Chlamydomonas reinhardtii CHLRE_03g177053v5, TATA-binding protein interacting (TIP20) domain-containing protein

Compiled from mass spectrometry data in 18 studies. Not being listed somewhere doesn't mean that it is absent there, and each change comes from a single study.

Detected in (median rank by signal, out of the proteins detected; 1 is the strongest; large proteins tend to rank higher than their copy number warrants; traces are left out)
cultured cells | rank 770 of 2700 (16 studies, middle half 660 to 1100)

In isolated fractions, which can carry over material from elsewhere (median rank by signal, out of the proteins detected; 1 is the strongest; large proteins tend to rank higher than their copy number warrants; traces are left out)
cultured cells, membranes | rank 220 of 1800 (1 study)
cultured cells, thylakoids | rank 630 of 2200 (1 study)

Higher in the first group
very low CO2 (24 h) vs high CO2, in wild type — Chlamydomonas reinhardtii CC-4349 cells grown photoautotrophically — 1.5× (n=6)